# Cell-surface glycoproteins of human HaCaT keratinocytes captured by plasma membrane profiling (1 to 273 of 1094)

Sialylated glycoproteins on the surface of intact wild-type HaCaT cells were labelled with aminooxy-biotin after mild periodate oxidation. They were then captured on streptavidin beads and quantified by tandem-mass-tag mass spectrometry. HaCaT is a spontaneously immortalized human skin keratinocyte line. These cells served as the parental control in a study of how loss of the Golgi trafficking adaptor GOPC alters the cell surface.

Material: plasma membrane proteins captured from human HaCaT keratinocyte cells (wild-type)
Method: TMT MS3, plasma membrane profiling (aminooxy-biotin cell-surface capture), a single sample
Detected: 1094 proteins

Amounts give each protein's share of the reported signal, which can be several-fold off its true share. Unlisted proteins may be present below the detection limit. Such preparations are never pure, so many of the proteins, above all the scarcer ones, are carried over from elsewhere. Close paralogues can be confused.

1. SLC3A2 [P08195]  30000 ppm, known location: apical cell membrane and cell membrane
2. EGFR [P00533]  29000 ppm, known location: cell membrane and endoplasmic reticulum
3. ITGB4 [P16144]  22000 ppm, known location: cell membrane and cell junction
4. ALCAM [Q13740]  19000 ppm, known location: cell membrane and cell projection
5. ITGB1 [P05556]  18000 ppm, known location: cell membrane and cell projection
6. TFRC [P02786]  17000 ppm, known location: cell membrane and melanosome
7. ITGA6 [P23229]  15000 ppm, known location: cell membrane
8. CD44 [P16070]  12000 ppm, known location: cell membrane and cell projection
9. FAT2 [Q9NYQ8]  12000 ppm, known location: cell membrane and cell junction
10. PLXNA2 [O75051]  11000 ppm, known location: cell membrane
11. ITGAV [P06756]  11000 ppm, known location: cell membrane and cell junction
12. ITGA2 [P17301]  9900 ppm, known location: membrane
13. PLXNA1 [Q9UIW2]  9900 ppm, known location: cell membrane
14. PTGFRN [Q9P2B2]  9800 ppm, known location: endoplasmic reticulum and Golgi
15. PTK7 [Q13308]  9500 ppm, known location: membrane and cell junction
16. ITGA3 [P26006]  9300 ppm, known location: cell membrane and cell projection
17. PLXNB2 [O15031]  8300 ppm, known location: cell membrane
18. BCAM [P50895]  8100 ppm, known location: cell membrane
19. CD109 [Q6YHK3]  8000 ppm, known location: cell membrane
20. PCDH1 [Q08174]  8000 ppm, known location: cell junction and cell membrane
21. LRP1 [Q07954]  7700 ppm, known location: cell membrane and membrane
22. IGSF3 [O75054]  7600 ppm, known location: membrane
23. SPINT1 [O43278]  7300 ppm, known location: secreted and cytoplasm
24. DDR1 [Q08345]  6700 ppm, known location: cell membrane and secreted
25. PTPRA [P18433]  6300 ppm, known location: cell membrane and cell junction
26. TACSTD2 [P09758]  6200 ppm, known location: membrane
27. CDH1 [P12830]  6200 ppm, known location: cell junction and adherens junction
28. NECTIN1 [Q15223]  6000 ppm, known location: cell membrane and cell junction
29. ANO1 [Q5XXA6]  5900 ppm, known location: apical cell membrane and presynapse
30. EPCAM [P16422]  5800 ppm, known location: lateral cell membrane and cell junction
31. ATP1B1 [P05026]  5400 ppm, known location: cell membrane and apical cell membrane
32. PTPRZ1 [P23471]  5200 ppm, known location: cell membrane and secreted
33. JAG1 [P78504]  5200 ppm, known location: membrane and cell membrane
34. SLC12A6 [Q9UHW9]  5000 ppm, known location: cell membrane and basolateral cell membrane
35. LDLR [P01130]  5000 ppm, known location: cell membrane and membrane
36. DCBLD2 [Q96PD2]  4900 ppm, known location: membrane
37. F11R [Q9Y624]  4700 ppm, known location: cell junction and tight junction
38. EPHB2 [P29323]  4700 ppm, known location: cell membrane and cell projection
39. IL1RAP [Q9NPH3]  4700 ppm, known location: cell membrane and secreted
40. IGF1R [P08069]  4700 ppm, known location: cell membrane
41. DSG2 [Q14126]  4500 ppm, known location: cell membrane and cell junction
42. CEMIP2 [Q9UHN6]  4400 ppm, known location: cell membrane
43. ERBB2 [P04626]  4300 ppm, known location: cell membrane and cell projection
44. ST14 [Q9Y5Y6]  4300 ppm, known location: membrane
45. AHNAK [Q09666]  4300 ppm, known location: nucleus
46. LAMA3 [Q16787]  4200 ppm, known location: secreted and extracellular space
47. ATP1A1 [P05023]  4200 ppm, known location: cell membrane and basolateral cell membrane
48. NRP2 [O60462]  4100 ppm, known location: membrane and secreted
49. KRT9 [P35527]  4000 ppm
50. BSG [P35613]  3900 ppm, known location: melanosome and cell membrane
51. DYNC1H1 [Q14204]  3900 ppm, known location: cytoplasm and cytoskeleton
52. CDCP1 [Q9H5V8]  3900 ppm, known location: cell membrane and secreted
53. MMP14 [P50281]  3800 ppm, known location: cell membrane and melanosome
54. COL17A1 [Q9UMD9]  3800 ppm, known location: cell junction and hemidesmosome
55. HLA-A [P04439]  3800 ppm, known location: cell membrane and endoplasmic reticulum
56. CDH2 [P19022]  3600 ppm, known location: cell membrane and sarcolemma
57. THBS1 [P07996]  3600 ppm, known location: secreted and cell surface
58. KRT10 [P13645]  3600 ppm, known location: secreted and extracellular space
59. CD46 [P15529]  3500 ppm, known location: cytoplasmic vesicle and secretory vesicle
60. ROBO1 [Q9Y6N7]  3500 ppm, known location: cell membrane and cell projection
61. FLRT3 [Q9NZU0]  3400 ppm, known location: cell membrane and presynaptic cell membrane
62. SLC9A1 [P19634]  3400 ppm, known location: cell membrane and basolateral cell membrane
63. PTPRK [Q15262]  3400 ppm, known location: cell junction and adherens junction
64. ITGB8 [P26012]  3300 ppm, known location: cell membrane
65. ADAM17 [P78536]  3300 ppm, known location: cell membrane
66. PTPRF [P10586]  3300 ppm, known location: membrane
67. ADAM10 [O14672]  3200 ppm, known location: cell membrane and Golgi
68. DSC3 [Q14574]  3200 ppm, known location: cell membrane and cell junction
69. PTPRS [Q13332]  3200 ppm, known location: cell membrane and cell projection
70. ITGB6 [P18564]  3100 ppm, known location: cell membrane and cell junction
71. MET [P08581]  3100 ppm, known location: membrane and secreted
72. ABCC4 [O15439]  3000 ppm, known location: basolateral cell membrane and apical cell membrane
73. ITGA4 [P13612]  3000 ppm, known location: membrane
74. PROM2 [Q8N271]  3000 ppm, known location: apical cell membrane and basolateral cell membrane
75. ABCC5 [O15440]  3000 ppm, known location: basolateral cell membrane and Golgi
76. DAG1 [Q14118]  2900 ppm, known location: secreted and extracellular space
77. CELSR2 [Q9HCU4]  2900 ppm, known location: cell membrane
78. DSG3 [P32926]  2900 ppm, known location: cell membrane and cell junction
79. UNC5B [Q8IZJ1]  2900 ppm, known location: cell membrane and membrane raft
80. NECTIN4 [Q96NY8]  2800 ppm, known location: cell membrane and cell junction
81. ATP1B3 [P54709]  2800 ppm, known location: apical cell membrane and basolateral cell membrane
82. MYH9 [P35579]  2800 ppm, known location: cytoplasm and cytoskeleton
83. ABCC1 [P33527]  2800 ppm, known location: cell membrane and basolateral cell membrane
84. CDH13 [P55290]  2800 ppm, known location: cell membrane and cytoplasm
85. KIRREL1 [Q96J84]  2700 ppm, known location: cell membrane
86. SLC12A2 [P55011]  2600 ppm, known location: basolateral cell membrane
87. SEMA4B [Q9NPR2]  2600 ppm, known location: membrane
88. ITGB5 [P18084]  2600 ppm, known location: cell membrane
89. CD276 [Q5ZPR3]  2600 ppm, known location: membrane
90. FZD6 [O60353]  2600 ppm, known location: membrane and cell membrane
91. EFNB1 [P98172]  2600 ppm, known location: cell membrane and membrane raft
92. SLC44A2 [Q8IWA5]  2600 ppm, known location: cell membrane and mitochondrion
93. EPHB3 [P54753]  2500 ppm, known location: cell membrane and cell projection
94. DUOX1 [Q9NRD9]  2500 ppm, known location: apical cell membrane
95. CDH3 [P22223]  2500 ppm, known location: cell membrane
96. F3 [P13726]  2500 ppm, known location: membrane and secreted
97. ERBB4 [Q15303]  2400 ppm, known location: cell membrane and nucleus
98. ECE1 [P42892]  2400 ppm, known location: cell membrane
99. FLNA [P21333]  2300 ppm, known location: cytoplasm and cell cortex
100. SDC1 [P18827]  2300 ppm, known location: membrane and secreted
101. IGF2R [P11717]  2300 ppm, known location: Golgi and endosome membrane
102. ICAM1 [P05362]  2300 ppm, known location: membrane
103. KRT5 [P13647]  2300 ppm, known location: cytoplasm
104. ADGRE5 [P48960]  2300 ppm, known location: cell membrane and secreted
105. JUP [P14923]  2300 ppm, known location: cell junction and adherens junction
106. EEF1A1P5 [Q5VTE0]  2300 ppm, known location: cytoplasm
107. SLC7A5 [Q01650]  2200 ppm, known location: apical cell membrane and cell membrane
108. MST1R [Q04912]  2200 ppm, known location: membrane
109. HSP90AA1 [P07900]  2200 ppm, known location: nucleus and cytoplasm
110. LNPEP [Q9UIQ6]  2200 ppm, known location: cell membrane and secreted
111. ACTC1 [P68032]  2200 ppm, known location: cytoplasm and cytoskeleton
112. CD47 [Q08722]  2200 ppm, known location: cell membrane
113. PKM [P14618]  2200 ppm, known location: cytoplasm and nucleus
114. INSR [P06213]  2200 ppm, known location: cell membrane and late endosome
115. SLC1A5 [Q15758]  2200 ppm, known location: cell membrane and melanosome
116. ANXA2 [P07355]  2200 ppm, known location: secreted and extracellular space
117. CD58 [P19256]  2100 ppm, known location: cell membrane
118. FGFBP1 [Q14512]  2100 ppm, known location: secreted and extracellular space
119. APP [P05067]  2100 ppm, known location: cell membrane and membrane
120. HSPA8 [P11142]  2000 ppm, known location: cytoplasm and melanosome
121. EPHB4 [P54760]  2000 ppm, known location: cell membrane
122. KRT16 [P08779]  1900 ppm
123. PTPRB [P23467]  1900 ppm, known location: membrane
124. ANO6 [Q4KMQ2]  1900 ppm, known location: cell membrane
125. TMPRSS4 [Q9NRS4]  1900 ppm, known location: cell membrane and secreted
126. ADAM15 [Q13444]  1900 ppm, known location: endomembrane system and cell junction
127. ROR1 [Q01973]  1800 ppm, known location: membrane and cell projection
128. TUBA1B [P68363]  1800 ppm, known location: cytoplasm and cytoskeleton
129. ATRN [O75882]  1800 ppm, known location: cell membrane and secreted
130. CNTN1 [Q12860]  1700 ppm, known location: cell membrane
131. DCBLD1 [Q8N8Z6]  1700 ppm, known location: membrane
132. CXADR [P78310]  1700 ppm, known location: cell membrane and basolateral cell membrane
133. ADGRL2 [O95490]  1700 ppm, known location: postsynaptic cell membrane
134. NRP1 [O14786]  1700 ppm, known location: secreted and mitochondrion
135. TMEM132A [Q24JP5]  1700 ppm, known location: Golgi and endoplasmic reticulum
136. NECTIN2 [Q92692]  1700 ppm, known location: cell membrane
137. NPTN [Q9Y639]  1700 ppm, known location: cell membrane and postsynaptic density
138. HSPA5 [P11021]  1700 ppm, known location: endoplasmic reticulum and melanosome
139. ADGRG1 [Q9Y653]  1700 ppm, known location: cell membrane and secreted
140. TUBB4B [P68371]  1600 ppm, known location: cytoplasm and cytoskeleton
141. NRG1 [Q02297]  1600 ppm, known location: cell membrane and secreted
142. GPC1 [P35052]  1600 ppm, known location: cell membrane and endosome
143. FGFR2 [P21802]  1600 ppm, known location: cell membrane and Golgi
144. EEF2 [P13639]  1600 ppm, known location: cytoplasm and nucleus
145. ABCC3 [O15438]  1500 ppm, known location: basolateral cell membrane and basal cell membrane
146. EPPK1 [P58107]  1500 ppm, known location: cytoplasm and cytoskeleton
147. ITGA5 [P08648]  1500 ppm, known location: cell membrane and cell junction
148. PLXDC2 [Q6UX71]  1500 ppm, known location: membrane
149. TPBG [Q13641]  1500 ppm, known location: cell membrane
150. SCARB1 [Q8WTV0]  1500 ppm, known location: cell membrane and membrane
151. FASN [P49327]  1500 ppm, known location: cytoplasm and melanosome
152. IPO5 [O00410]  1400 ppm, known location: cytoplasm and nucleus
153. EPHA1 [P21709]  1400 ppm, known location: cell membrane
154. EMB [Q6PCB8]  1400 ppm, known location: cell membrane and synapse
155. LYPD3 [O95274]  1400 ppm, known location: cell membrane
156. UBC [P0CG48]  1400 ppm, known location: cytoplasm and nucleus
157. MMP15 [P51511]  1400 ppm, known location: membrane
158. ATP13A3 [Q9H7F0]  1400 ppm, known location: recycling endosome membrane and early endosome membrane
159. THBD [P07204]  1400 ppm, known location: membrane
160. SLC30A1 [Q9Y6M5]  1300 ppm, known location: cell membrane and basolateral cell membrane
161. ENO1 [P06733]  1300 ppm, known location: cytoplasm and cell membrane
162. FAS [P25445]  1300 ppm, known location: cell membrane and membrane raft
163. SLC38A5 [Q8WUX1]  1300 ppm, known location: cell membrane
164. ALPP [P05187]  1300 ppm, known location: cell membrane
165. MRC2 [Q9UBG0]  1300 ppm, known location: membrane
166. EFNB2 [P52799]  1300 ppm, known location: cell membrane and cell junction
167. FREM2 [Q5SZK8]  1300 ppm, known location: cell membrane
168. SLC1A4 [P43007]  1300 ppm, known location: membrane and melanosome
169. TNFRSF21 [O75509]  1200 ppm, known location: cell membrane
170. PIEZO1 [Q92508]  1200 ppm, known location: endoplasmic reticulum and cell membrane
171. ADAM9 [Q13443]  1200 ppm, known location: cell membrane and secreted
172. SEMA5A [Q13591]  1200 ppm, known location: membrane
173. BMPR2 [Q13873]  1200 ppm, known location: cell membrane
174. CACHD1 [Q5VU97]  1200 ppm, known location: membrane
175. ADGRG6 [Q86SQ4]  1200 ppm, known location: cell membrane
176. IL10RB [Q08334]  1200 ppm, known location: membrane
177. ITGA1 [P56199]  1100 ppm, known location: membrane
178. HSP90AB1 [P08238]  1100 ppm, known location: cytoplasm and melanosome
179. PCDH7 [O60245]  1100 ppm, known location: cell membrane
180. PANX1 [Q96RD7]  1100 ppm, known location: cell membrane and endoplasmic reticulum
181. SEMA4D [Q92854]  1100 ppm, known location: cell membrane
182. PVR [P15151]  1100 ppm, known location: cell membrane and secreted
183. IFNAR1 [P17181]  1100 ppm, known location: cell membrane and late endosome
184. DSP [P15924]  1100 ppm, known location: cell junction and desmosome
185. LRP8 [Q14114]  1100 ppm, known location: cell membrane and secreted
186. HLA-C [P10321]  1100 ppm, known location: cell membrane and endoplasmic reticulum
187. PTPRG [P23470]  1100 ppm, known location: membrane
188. EPHA7 [Q15375]  1100 ppm, known location: cell membrane
189. MEGF9 [Q9H1U4]  1000 ppm, known location: membrane
190. FZD1 [Q9UP38]  1000 ppm, known location: cell membrane
191. SLC1A3 [P43003]  1000 ppm, known location: cell membrane
192. NOTCH2 [Q04721]  1000 ppm, known location: cell membrane and nucleus
193. CD55 [P08174]  1000 ppm, known location: cell membrane and secreted
194. KITLG [P21583]  1000 ppm, known location: cell membrane and cytoplasm
195. EPHA4 [P54764]  1000 ppm, known location: cell membrane and cell projection
196. ATP2A2 [P16615]  1000 ppm, known location: endoplasmic reticulum and sarcoplasmic reticulum membrane
197. TSPAN15 [O95858]  1000 ppm, known location: cell membrane and late endosome membrane
198. CNNM4 [Q6P4Q7]  1000 ppm, known location: cell membrane
199. LAMC2 [Q13753]  1000 ppm, known location: secreted and extracellular space
200. PCDHGC3 [Q9UN70]  1000 ppm, known location: cell membrane
201. CAND1 [Q86VP6]  1000 ppm, known location: cytoplasm and nucleus
202. PODXL [O00592]  1000 ppm, known location: apical cell membrane and cell projection
203. GAPDH [P04406]  980 ppm, known location: cytoplasm and cytosol
204. TSPAN14 [Q8NG11]  980 ppm, known location: cell membrane
205. IGSF8 [Q969P0]  980 ppm, known location: cell membrane
206. ERBB3 [P21860]  970 ppm, known location: cell membrane and secreted
207. TENM3 [Q9P273]  960 ppm, known location: cell membrane and cell projection
208. PRNP [P04156]  960 ppm, known location: cell membrane and Golgi
209. FAM234A [Q9H0X4]  940 ppm, known location: membrane
210. PPIA [P62937]  940 ppm, known location: cytoplasm and secreted
211. TYRO3 [Q06418]  930 ppm, known location: cell membrane
212. NCAM1 [P13591]  920 ppm, known location: cell membrane and secreted
213. LRRC8D [Q7L1W4]  920 ppm, known location: cell membrane and endoplasmic reticulum
214. SEMA6D [Q8NFY4]  920 ppm, known location: cell membrane and cytoplasm
215. PTPRJ [Q12913]  920 ppm, known location: cell membrane and cell projection
216. PROCR [Q9UNN8]  910 ppm, known location: membrane
217. CTNNA1 [P35221]  910 ppm, known location: cytoplasm and cytoskeleton
218. L1CAM [P32004]  910 ppm, known location: cell membrane and cell projection
219. IL6ST [P40189]  890 ppm, known location: cell membrane and secreted
220. AMIGO2 [Q86SJ2]  890 ppm, known location: cell membrane and nucleus
221. SLC4A7 [Q9Y6M7]  890 ppm, known location: basolateral cell membrane and apical cell membrane
222. MCAM [P43121]  880 ppm, known location: membrane
223. KRT6B [P04259]  870 ppm
224. HSPA1B [P0DMV9]  870 ppm, known location: cytoplasm and cytoskeleton
225. SLC29A1 [Q99808]  860 ppm, known location: basolateral cell membrane and apical cell membrane
226. CBARP [Q8N350]  860 ppm, known location: cytoplasmic vesicle and secretory vesicle
227. NCSTN [Q92542]  850 ppm, known location: membrane and cytoplasmic vesicle membrane
228. JAG2 [Q9Y219]  850 ppm, known location: membrane
229. SERINC3 [Q13530]  850 ppm, known location: cell membrane and Golgi
230. IL17RA [Q96F46]  840 ppm, known location: cell membrane and secreted
231. CDH4 [P55283]  840 ppm, known location: cell membrane
232. SLC7A1 [P30825]  840 ppm, known location: cell membrane
233. SDC4 [P31431]  840 ppm, known location: membrane and secreted
234. APLP2 [Q06481]  830 ppm, known location: cell membrane and nucleus
235. SLITRK6 [Q9H5Y7]  820 ppm, known location: cell membrane
236. ADCY3 [O60266]  820 ppm, known location: cell membrane and cytoplasm
237. SLC39A10 [Q9ULF5]  810 ppm, known location: cell membrane and apical cell membrane
238. SLC5A6 [Q9Y289]  810 ppm, known location: cell membrane and apical cell membrane
239. ANXA1 [P04083]  810 ppm, known location: nucleus and cytoplasm
240. SLCO3A1 [Q9UIG8]  810 ppm, known location: basolateral cell membrane and apical cell membrane
241. ANTXR1 [Q9H6X2]  800 ppm, known location: cell membrane and cell projection
242. SLC12A7 [Q9Y666]  790 ppm, known location: cell membrane
243. SLC6A11 [P48066]  790 ppm, known location: cell membrane
244. KRT14 [P02533]  790 ppm, known location: cytoplasm and nucleus
245. NEO1 [Q92859]  780 ppm, known location: cell membrane
246. SLC6A9 [P48067]  770 ppm, known location: cell membrane
247. SLC4A2 [P04920]  760 ppm, known location: apical cell membrane and basolateral cell membrane
248. LUC7L2 [Q9Y383]  760 ppm, known location: nucleus and nucleoplasm
249. LRPPRC [P42704]  750 ppm, known location: mitochondrion and nucleus
250. PLXNB1 [O43157]  740 ppm, known location: cell membrane and secreted
251. ABCB1 [P08183]  730 ppm, known location: cell membrane and apical cell membrane
252. FLNB [O75369]  730 ppm, known location: cytoplasm and cell cortex
253. MYORG [Q6NSJ0]  730 ppm, known location: nucleus and endoplasmic reticulum
254. SLC6A8 [P48029]  730 ppm, known location: cell membrane and apical cell membrane
255. SLC39A14 [Q15043]  720 ppm, known location: cell membrane and apical cell membrane
256. CNNM3 [Q8NE01]  710 ppm, known location: cell membrane
257. SLC25A4 [P12235]  710 ppm, known location: mitochondrion and membrane
258. LRP4 [O75096]  710 ppm, known location: cell membrane
259. EDAR [Q9UNE0]  710 ppm, known location: membrane
260. SLC4A11 [Q8NBS3]  710 ppm, known location: cell membrane and basolateral cell membrane
261. OSMR [Q99650]  700 ppm, known location: membrane
262. FZD7 [O75084]  690 ppm, known location: cell membrane and endosome membrane
263. STEAP4 [Q687X5]  680 ppm, known location: cell membrane and Golgi
264. NOTCH1 [P46531]  680 ppm, known location: cell membrane and late endosome membrane
265. SLC20A1 [Q8WUM9]  680 ppm, known location: cell membrane
266. CSE1L [P55060]  680 ppm, known location: cytoplasm and nucleus
267. LAMP1 [P11279]  680 ppm, known location: lysosome and endosome membrane
268. HCAR2 [Q8TDS4]  670 ppm, known location: cell membrane
269. SORL1 [Q92673]  670 ppm, known location: Golgi and endosome membrane
270. ADCY9 [O60503]  670 ppm, known location: cell membrane
271. TMEM154 [Q6P9G4]  670 ppm, known location: membrane
272. MPZL1 [O95297]  670 ppm, known location: membrane
273. YWHAE [P62258]  670 ppm, known location: nucleus and cytoplasm

Integrins dominate the top of the list. These include beta-1, beta-4 and the alpha-2, alpha-3, alpha-6 and alpha-V chains, which anchor epithelial cells to the basement membrane. Alongside them sit the amino acid transporter subunit SLC3A2, EGFR, the transferrin receptor, CD44 and several plexins, typical of a proliferating epithelial surface. Epithelial adhesion molecules such as E-cadherin, EPCAM, TACSTD2 and desmoglein-2 also rank highly, consistent with keratinocyte identity.